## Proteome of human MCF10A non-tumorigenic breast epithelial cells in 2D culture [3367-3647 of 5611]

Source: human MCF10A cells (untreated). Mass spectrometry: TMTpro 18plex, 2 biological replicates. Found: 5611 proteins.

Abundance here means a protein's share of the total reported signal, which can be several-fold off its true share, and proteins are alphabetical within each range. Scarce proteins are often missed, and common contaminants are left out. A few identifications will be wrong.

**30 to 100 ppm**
ATP-binding cassette sub-family C member 4 (ABCC4) [O15439]; Tyrosine-protein kinase ABL2 (ABL2) [P42684]; Acyl-CoA dehydrogenase family member 10 (ACAD10) [Q6JQN1]; Short/branched chain specific acyl-CoA dehydrogenase, mitochondrial (ACADSB) [P45954]; Lysosomal acid phosphatase (ACP2) [P11117]; Aminoacylase-1 (ACY1) [Q03154]; Adenylate cyclase type 3 (ADCY3) [O60266]; Alpha-adducin (ADD1) [P35611]; Activity-dependent neuroprotector homeobox protein 2 (ADNP2) [Q6IQ32]; ADP-ribosylhydrolase ARH3 (ADPRS) [Q9NX46]; THO complex subunit 4 (ALYREF) [Q86V81]; tRNA endonuclease ANKZF1 (ANKZF1) [Q9H8Y5]; Arf-GAP with Rho-GAP domain, ANK repeat and PH domain-containing protein 3 (ARAP3) [Q8WWN8]; Rho guanine nucleotide exchange factor 12 (ARHGEF12) [Q9NZN5]; Rho guanine nucleotide exchange factor 40 (ARHGEF40) [Q8TER5]; PRA1 family protein 3 (ARL6IP5) [O75915]; Armadillo-like helical domain-containing protein 3 (ARMH3) [Q5T2E6]; Isoaspartyl peptidase/L-asparaginase (ASRGL1) [Q7L266]; Cysteine protease ATG4B (ATG4B) [Q9Y4P1]; Phospholipid-transporting ATPase IG (ATP11C) [Q8NB49]; Calcium-transporting ATPase type 2C member 1 (ATP2C1) [P98194]; ATPase inhibitor, mitochondrial (ATP5IF1) [Q9UII2]; ATP synthase mitochondrial F1 complex assembly factor 1 (ATPAF1) [Q5TC12]; BAG family molecular chaperone regulator 1 (BAG1) [Q99933]; Bcl-2-like protein 13 (BCL2L13) [Q9BXK5].
Dehydrogenase/reductase SDR family member 6 (BDH2) [Q9BUT1]; Beclin-1 (BECN1) [Q14457]; UPF0696 protein C11orf68 (C11orf68) [Q9H3H3]; Uncharacterized protein C11orf98 (C11orf98) [E9PRG8]; Protein Njmu-R1 (C17orf75) [Q9HAS0]; UPF0598 protein C8orf82 (C8orf82) [Q6P1X6]; Splicing factor Cactin (CACTIN) [Q8WUQ7]; Caveolin-2 (CAV2) [P51636]; Caveolae-associated protein 3 (CAVIN3) [Q969G5]; CD82 antigen (CD82) [P27701]; Serine/threonine-protein kinase MRCK alpha (CDC42BPA) [Q5VT25]; Mitochondrial tRNA methylthiotransferase CDK5RAP1 (CDK5RAP1) [Q96SZ6]; CDK5 regulatory subunit-associated protein 2 (CDK5RAP2) [Q96SN8]; Centrosome-associated protein 350 (CEP350) [Q5VT06]; Ceramide synthase 2 (CERS2) [Q96G23]; Cofilin-2 (CFL2) [Q9Y281]; Serine/threonine-protein kinase Chk1 (CHEK1) [O14757]; Charged multivesicular body protein 1b (CHMP1B) [Q7LBR1]; Chromatin target of PRMT1 protein (CHTOP) [Q9Y3Y2]; Calcium-activated chloride channel regulator 2 (CLCA2) [Q9UQC9]; Lipid scramblase CLPTM1L (CLPTM1L) [Q96KA5]; CCR4-NOT transcription complex subunit 10 (CNOT10) [Q9H9A5]; Conserved oligomeric Golgi complex subunit 5 (COG5) [Q9UP83]; Chondroitin sulfate N-acetylgalactosaminyltransferase 2 (CSGALNACT2) [Q8N6G5]; Casein kinase I isoform epsilon (CSNK1E) [P49674].
Casein kinase I isoform gamma-3 (CSNK1G3) [Q9Y6M4]; C-terminal-binding protein 1 (CTBP1) [Q13363]; RNA polymerase II subunit A C-terminal domain phosphatase (CTDP1) [Q9Y5B0]; Diacylglycerol lipase-beta (DAGLB) [Q8NCG7]; Acyl-CoA-binding protein (DBI) [P07108]; ATP-dependent RNA helicase DDX19A (DDX19A) [Q9NUU7]; ATP-dependent RNA helicase DDX19B (DDX19B) [Q9UMR2]; DnaJ homolog subfamily B member 6 (DNAJB6) [O75190]; tRNA-uridine aminocarboxypropyltransferase 1 (DTWD1) [Q8N5C7]; Dynein light chain 1, cytoplasmic (DYNLL1) [P63167]; Dynein light chain roadblock-type 1 (DYNLRB1) [Q9NP97]; Histone-lysine N-methyltransferase EHMT1 (EHMT1) [Q9H9B1]; Elongator complex protein 6 (ELP6) [Q0PNE2]; Enolase-phosphatase E1 (ENOPH1) [Q9UHY7]; Mitochondrial enolase superfamily member 1 (ENOSF1) [Q7L5Y1]; Transcription and mRNA export factor ENY2 (ENY2) [Q9NPA8]; E1A-binding protein p400 (EP400) [Q96L91]; Endoplasmic reticulum-Golgi intermediate compartment protein 2 (ERGIC2) [Q96RQ1]; RNA-binding protein EWS (EWSR1) [Q01844]; FAS-associated factor 2 (FAF2) [Q96CS3]; F-box only protein 28 (FBXO28) [Q9NVF7]; F-box only protein 30 (FBXO30) [Q8TB52]; F-box only protein 38 (FBXO38) [Q6PIJ6]; F-box only protein 4 (FBXO4) [Q9UKT5]; Tyrosine-protein kinase Fer (FER) [P16591].
FH1/FH2 domain-containing protein 3 (FHOD3) [Q2V2M9]; Folylpolyglutamate synthase, mitochondrial (FPGS) [Q05932]; RNA-binding protein FXR2 (FXR2) [P51116]; Lysosomal alpha-glucosidase (GAA) [P10253]; Galactokinase (GALK1) [P51570]; Glutamyl-tRNA(Gln) amidotransferase subunit C, mitochondrial (GATC) [O43716]; GRIP and coiled-coil domain-containing protein 1 (GCC1) [Q96CN9]; GRIP and coiled-coil domain-containing protein 2 (GCC2) [Q8IWJ2]; Vitamin K-dependent gamma-carboxylase (GGCX) [P38435]; Glycerol kinase (GK) [P32189]; GDP-mannose 4,6 dehydratase (GMDS) [O60547]; Golgi phosphoprotein 3-like (GOLPH3L) [Q9H4A5]; GRAM domain-containing protein 4 (GRAMD4) [Q6IC98]; Growth factor receptor-bound protein 2 (GRB2) [P62993]; Growth factor receptor-bound protein 7 (GRB7) [Q14451]; Beta-adrenergic receptor kinase 1 (GRK2) [P25098]; GrpE protein homolog 2, mitochondrial (GRPEL2) [Q8TAA5]; Glycogen synthase kinase-3 alpha (GSK3A) [P49840]; Glutathione S-transferase C-terminal domain-containing protein (GSTCD) [Q8NEC7]; Glutathione S-transferase theta-2B (GSTT2B) [P0CG30]; Guanylate kinase (GUK1) [Q16774]; Histone H2A type 3 (H2AC25) [Q7L7L0]; Protein HEXIM1 (HEXIM1) [O94992]; Protein HGH1 homolog (HGH1) [Q9BTY7]; Protein Hook homolog 3 (HOOK3) [Q86VS8].
Heat shock factor-binding protein 1 (HSBP1) [O75506]; Little elongation complex subunit 2 (ICE2) [Q659A1]; Immunoglobulin-binding protein 1 (IGBP1) [P78318]; NF-kappa-B essential modulator (IKBKG) [Q9Y6K9]; Chromatin-remodeling ATPase INO80 (INO80) [Q9ULG1]; Integrator complex subunit 8 (INTS8) [Q75QN2]; Iron-sulfur cluster assembly enzyme ISCU (ISCU) [Q9H1K1]; KAT8 regulatory NSL complex subunit 3 (KANSL3) [Q9P2N6]; BTB/POZ domain-containing adapter for CUL3-mediated RhoA degradation protein 3 (KCTD10) [Q9H3F6]; Alpha-ketoglutarate dehydrogenase component 4 (KGD4) [P82909]; Dyslexia-associated protein KIAA0319-like protein (KIAA0319L) [Q8IZA0]; Kinesin-like protein KIF21A (KIF21A) [Q7Z4S6]; Kinesin-like protein KIF3A (KIF3A) [Q9Y496]; Trans-3-hydroxy-L-proline dehydratase (L3HYPDH) [Q96EM0]; Ragulator complex protein LAMTOR2 (LAMTOR2) [Q9Y2Q5]; Glutathione S-transferase LANCL1 (LANCL1) [O43813]; tRNA wybutosine-synthesizing protein 4 (LCMT2) [O60294]; Acyl-CoA:lysophosphatidylglycerol acyltransferase 1 (LPGAT1) [Q92604]; Leucine-rich repeat and calponin homology domain-containing protein 4 (LRCH4) [O75427]; Prolow-density lipoprotein receptor-related protein 1 (LRP1) [Q07954]; Volume-regulated anion channel subunit LRRC8A (LRRC8A) [Q8IWT6]; Leucine-rich repeat flightless-interacting protein 2 (LRRFIP2) [Q9Y608]; Protein LSM12 (LSM12) [Q3MHD2]; U6 snRNA-associated Sm-like protein LSm4 (LSM4) [Q9Y4Z0]; U6 snRNA-associated Sm-like protein LSm6 (LSM6) [P62312].
Beta-mannosidase (MANBA) [O00462]; Mitogen-activated protein kinase kinase kinase kinase 4 (MAP4K4) [O95819]; Methyl-CpG-binding domain protein 3 (MBD3) [O95983]; Germinal-center associated nuclear protein (MCM3AP) [O60318]; Mediator of RNA polymerase II transcription subunit 27 (MED27) [Q6P2C8]; Hepatocyte growth factor receptor (MET) [P08581]; Methionine aminopeptidase 1 (METAP1) [P53582]; tRNA (guanine-N(7)-)-methyltransferase (METTL1) [Q9UBP6]; Mid1-interacting protein 1 (MID1IP1) [Q9NPA3]; Mitochondrial ribosome and complex I assembly factor AltMIEF1 (MIEF1) [L0R8F8]; DNA mismatch repair protein Mlh1 (MLH1) [P40692]; Methylmalonic aciduria type A protein, mitochondrial (MMAA) [Q8IVH4]; Protein MMS22-like (MMS22L) [Q6ZRQ5]; MAGUK p55 subfamily member 7 (MPP7) [Q5T2T1]; Large ribosomal subunit protein uL14m (MRPL14) [Q6P1L8]; Large ribosomal subunit protein uL18m (MRPL18) [Q9H0U6]; Large ribosomal subunit protein uL23m (MRPL23) [Q16540]; Small ribosomal subunit protein mS26 (MRPS26) [Q9BYN8]; NADH-ubiquinone oxidoreductase chain 4 (MT-ND4) [P03905]; Mitochondrial ribosome-associated GTPase 1 (MTG1) [Q9BT17]; Mitochondrial ribosome-associated GTPase 2 (MTG2) [Q9H4K7]; Phosphatidylinositol-3-phosphate phosphatase MTMR1 (MTMR1) [Q13613]; Asparaginyl-tRNA synthetase (NARS2) [Q96I59]; NADH dehydrogenase [ubiquinone] 1 alpha subcomplex subunit 12 (NDUFA12) [Q9UI09]; NADH dehydrogenase [ubiquinone] 1 beta subcomplex subunit 10 (NDUFB10) [O96000].
Nuclear factor 1 A-type (NFIA) [Q12857]; Neuroguidin (NGDN) [Q8NEJ9]; Peptide-N(4)-(N-acetyl-beta-glucosaminyl)asparagine amidase (NGLY1) [Q96IV0]; Glucocorticoid receptor (NR3C1) [P04150]; Nucleoporin Nup43 (NUP43) [Q8NFH3]; Nucleolar and spindle-associated protein 1 (NUSAP1) [Q9BXS6]; Origin recognition complex subunit 2 (ORC2) [Q13416]; tRNA N6-adenosine threonylcarbamoyltransferase (OSGEP) [Q9NPF4]; Protein-arginine deiminase type-2 (PADI2) [Q9Y2J8]; Serine/threonine-protein kinase PAK 4 (PAK4) [O96013]; Bifunctional 3'-phosphoadenosine 5'-phosphosulfate synthase 1 (PAPSS1) [O43252]; Propionyl-CoA carboxylase alpha chain, mitochondrial (PCCA) [P05165]; Phosphorylase b kinase regulatory subunit alpha, liver isoform (PHKA2) [P46019]; Pleckstrin homology-like domain family B member 2 (PHLDB2) [Q86SQ0]; GPI ethanolamine phosphate transferase 3, catalytic subunit (PIGO) [Q8TEQ8]; Putative phospholipase B-like 2 (PLBD2) [Q8NHP8]; 1-phosphatidylinositol 4,5-bisphosphate phosphodiesterase gamma-1 (PLCG1) [P19174]; Plexin-B1 (PLXNB1) [O43157]; Protein O-glucosyltransferase 1 (POGLUT1) [Q8NBL1]; DNA polymerase delta subunit 2 (POLD2) [P49005]; DNA polymerase delta subunit 4 (POLD4) [Q9HCU8]; DNA polymerase epsilon catalytic subunit A (POLE) [Q07864]; DNA-directed RNA polymerases I, II, and III subunit RPABC5 (POLR2L) [P62875]; Ribonuclease P protein subunit p29 (POP4) [O95707]; Peptidyl-prolyl cis-trans isomerase G (PPIG) [Q13427].
Peptidyl-prolyl cis-trans isomerase-like 3 (PPIL3) [Q9H2H8]; Inositol hexakisphosphate and diphosphoinositol-pentakisphosphate kinase 1 (PPIP5K1) [Q6PFW1]; Protein phosphatase 1F (PPM1F) [P49593]; Serine/threonine-protein phosphatase PP1-gamma catalytic subunit (PPP1CC) [P36873]; Serine/threonine-protein phosphatase 4 catalytic subunit (PPP4C) [P60510]; Protein kinase C alpha type (PRKCA) [P17252]; Interferon-inducible double-stranded RNA-dependent protein kinase activator A (PRKRA) [O75569]; Endothelial protein C receptor (PROCR) [Q9UNN8]; Prosaposin (PSAP) [P07602]; PSME3-interacting protein (PSME3IP1) [Q9GZU8]; Proteasome assembly chaperone 3 (PSMG3) [Q9BT73]; Polypyrimidine tract-binding protein 3 (PTBP3) [O95758]; Phosphatidylserine synthase 2 (PTDSS2) [Q9BVG9]; Prostaglandin F2 receptor negative regulator (PTGFRN) [Q9P2B2]; Pseudouridylate synthase 1 homolog (PUS1) [Q9Y606]; Periodic tryptophan protein 1 homolog (PWP1) [Q13610]; Pyrroline-5-carboxylate reductase 1, mitochondrial (PYCR1) [P32322]; Glutamine and serine-rich protein 1 (QSER1) [Q2KHR3]; Ras-related protein Rab-35 (RAB35) [Q15286]; Ras-related protein Rab-9A (RAB9A) [P51151]; Rab GTPase-activating protein 1-like (RABGAP1L) [Q5R372]; Rab-like protein 3 (RABL3) [Q5HYI8]; DNA repair protein RAD51 homolog 3 (RAD51C) [O43502]; RAF proto-oncogene serine/threonine-protein kinase (RAF1) [P04049]; Ras GTPase-activating protein nGAP (RASAL2) [Q9UJF2].
Man(5)GlcNAc(2)-PP-dolichol translocation protein RFT1 (RFT1) [Q96AA3]; Receptor-interacting serine/threonine-protein kinase 1 (RIPK1) [Q13546]; Ribonuclease H2 subunit A (RNASEH2A) [O75792]; Ribonuclease T2 (RNASET2) [O00584]; Ribosomal RNA processing protein 36 homolog (RRP36) [Q96EU6]; Scaffold attachment factor B2 (SAFB2) [Q14151]; Protein Smaug homolog 1 (SAMD4A) [Q9UPU9]; Small COPII coat GTPase SAR1A (SAR1A) [Q9NR31]; Signal peptidase complex catalytic subunit SEC11A (SEC11A) [P67812]; Septin-8 (SEPTIN8) [Q92599]; Probable helicase senataxin (SETX) [Q7Z333]; Splicing factor 3B subunit 5 (SF3B5) [Q9BWJ5]; SH3 domain-binding protein 1 (SH3BP1) [Q9Y3L3]; Endophilin-B2 (SH3GLB2) [Q9NR46]; SHC-transforming protein 1 (SHC1) [P29353]; Long-chain fatty acid transport protein 3 (SLC27A3) [Q5K4L6]; High affinity cationic amino acid transporter 1 (SLC7A1) [P30825]; SWI/SNF-related matrix-associated actin-dependent regulator of chromatin subfamily A member 1 (SMARCA1) [P28370]; Nonsense-mediated mRNA decay factor SMG8 (SMG8) [Q8ND04]; Small integral membrane protein 12 (SMIM12) [Q96EX1]; Sorting nexin-17 (SNX17) [Q15036]; Sortilin-related receptor (SORL1) [Q92673]; 28S rRNA (uridine-N(3))-methyltransferase (SPOUT1) [Q5T280]; S1 RNA-binding domain-containing protein 1 (SRBD1) [Q8N5C6]; Serine/arginine-rich splicing factor 7 (SRSF7) [Q16629].
Syntaxin-16 (STX16) [O14662]; Syntaxin-5 (STX5) [Q13190]; SUN domain-containing protein 2 (SUN2) [Q9UH99]; Polycomb protein SUZ12 (SUZ12) [Q15022]; TGF-beta-activated kinase 1 and MAP3K7-binding protein 1 (TAB1) [Q15750]; TATA-binding protein-associated factor 2N (TAF15) [Q92804]; Transcription initiation factor TFIID subunit 2 (TAF2) [Q6P1X5]; TAF5-like RNA polymerase II p300/CBP-associated factor-associated factor 65 kDa subunit 5L (TAF5L) [O75529]; Serine/threonine-protein kinase TAO1 (TAOK1) [Q7L7X3]; TBC1 domain family member 14 (TBC1D14) [Q9P2M4]; Tubulin-folding cofactor B (TBCB) [Q99426]; TBC domain-containing protein kinase-like protein (TBCK) [Q8TEA7]; Serine/threonine-protein kinase TBK1 (TBK1) [Q9UHD2]; TATA-box-binding protein (TBP) [P20226]; TATA box-binding protein-like 1 (TBPL1) [P62380]; Transcription factor 20 (TCF20) [Q9UGU0]; Transcriptional enhancer factor TEF-1 (TEAD1) [P28347]; Thyroid hormone receptor-associated protein 3 (THRAP3) [Q9Y2W1]; Thymocyte nuclear protein 1 (THYN1) [Q9P016]; Fructose-2,6-bisphosphatase TIGAR (TIGAR) [Q9NQ88]; Protein timeless homolog (TIMELESS) [Q9UNS1]; Tight junction-associated protein 1 (TJAP1) [Q5JTD0]; Talin-2 (TLN2) [Q9Y4G6]; Calcium load-activated calcium channel (TMCO1) [Q9UM00]; Putative divalent cation/proton antiporter TMEM165 (TMEM165) [Q9HC07].
Sigma intracellular receptor 2 (TMEM97) [Q5BJF2]; Torsin-1B (TOR1B) [O14657]; Tumor protein D53 (TPD52L1) [Q16890]; Tripeptidyl-peptidase 1 (TPP1) [O14773]; Cdc42-interacting protein 4 (TRIP10) [Q15642]; Telomerase RNA component interacting RNase (TRIR) [Q9BQ61]; 18S rRNA aminocarboxypropyltransferase (TSR3) [Q9UJK0]; Tubulin beta-2A chain (TUBB2A) [Q13885]; Thioredoxin-like protein 4A (TXNL4A) [P83876]; Thymidylate synthase (TYMS) [P04818]; Ubiquilin-2 (UBQLN2) [Q9UHD9]; Putative E3 ubiquitin-protein ligase UBR7 (UBR7) [Q8N806]; UDP-glucose:glycoprotein glucosyltransferase 2 (UGGT2) [Q9NYU1]; E3 ubiquitin-protein ligase UHRF2 (UHRF2) [Q96PU4]; Ubiquitin carboxyl-terminal hydrolase 25 (USP25) [Q9UHP3]; Ubiquitin carboxyl-terminal hydrolase 53 (USP53) [Q70EK8]; Something about silencing protein 10 (UTP3) [Q9NQZ2]; Vacuolar protein sorting-associated protein 26B (VPS26B) [Q4G0F5]; Vesicle transport through interaction with t-SNAREs homolog 1B (VTI1B) [Q9UEU0]; WW domain-binding protein 11 (WBP11) [Q9Y2W2]; WD repeat and FYVE domain-containing protein 1 (WDFY1) [Q8IWB7]; WD repeat domain phosphoinositide-interacting protein 3 (WDR45B) [Q5MNZ6]; WD repeat-containing protein 7 (WDR7) [Q9Y4E6]; Methylosome protein WDR77 (WDR77) [Q9BQA1]; DNA repair protein complementing XP-C cells (XPC) [Q01831].
Solute carrier family 53 member 1 (XPR1) [Q9UBH6]; Y-box-binding protein 1 (YBX1) [P67809]; Synaptobrevin homolog YKT6 (YKT6) [O15498]; Zinc finger CCCH domain-containing protein 4 (ZC3H4) [Q9UPT8]; Zinc finger CCCH domain-containing protein 7B (ZC3H7B) [Q9UGR2]; Protein zyg-11 homolog B (ZYG11B) [Q9C0D3].